Bhmt2 (S-methylmethionine--homocysteine S-methyltransferase BHMT2) in Rattus norvegicus

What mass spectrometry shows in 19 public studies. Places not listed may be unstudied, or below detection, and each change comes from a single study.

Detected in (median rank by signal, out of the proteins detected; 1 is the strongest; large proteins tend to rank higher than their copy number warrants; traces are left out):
* liver; #390 of 3000 (14 studies, middle half 290 to 430)
* primary hepatocytes; #450 of 2200 (1 study)
* kidney; #950 of 4000 (6 studies, 360 to 1900)
* urine; #750 of 1900 (1 study)
* testis; #1900 of 5600 (1 study)
* skeletal muscle; #1700 of 3400 (1 study)

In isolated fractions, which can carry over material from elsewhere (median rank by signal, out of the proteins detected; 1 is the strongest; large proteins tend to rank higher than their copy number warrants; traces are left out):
* liver, microsomes; #480 of 5400 (1 study)
* juxtamedullary renal cortex, depleted of abundant proteins; #340 of 1500 (1 study)
* outer renal cortex, depleted of abundant proteins; #440 of 1500 (1 study)

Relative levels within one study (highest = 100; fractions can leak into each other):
* liver 100, kidney 22
* kidney 100, skeletal muscle 11, testis 10, lung 1

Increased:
* ZSF1 obese HFpEF vs WKY control [liver of rats]: 2x (n=5)

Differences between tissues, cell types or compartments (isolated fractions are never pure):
* brain vs liver [Rattus norvegicus]: quantified only in liver (n=3)
* kidney vs lung [Rattus norvegicus]: quantified only in kidney (n=8, technical repeats)
* kidney vs liver [Rattus norvegicus]: 4x lower (n=3)
* lung vs kidney [Rattus norvegicus]: 110x lower (n=4)
* leg muscle vs kidney [Rattus norvegicus]: 6.7x lower (n=4)
* testis vs kidney [Rattus norvegicus]: 10x lower (n=4)
* testis vs liver [Rattus norvegicus]: quantified only in liver (n=3)